Title: Dnase1 – Deoxyribonuclease-1 in Rattus norvegicus

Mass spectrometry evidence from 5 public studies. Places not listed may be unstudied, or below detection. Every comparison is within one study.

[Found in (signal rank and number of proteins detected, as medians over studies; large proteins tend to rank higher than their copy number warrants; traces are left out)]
- saliva	rank 10 of 360 (1 study)
- urine	rank 72 of 1900 (1 study)
- cochlea	rank 340 of 2000 (1 study)
- glomerulus	rank 3300 of 6200 (1 study)
- kidney tubules	rank 3400 of 5900 (1 study)

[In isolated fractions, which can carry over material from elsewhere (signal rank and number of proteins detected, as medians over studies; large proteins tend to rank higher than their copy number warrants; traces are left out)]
- urine, extracellular vesicles	rank 75 of 410 (1 study)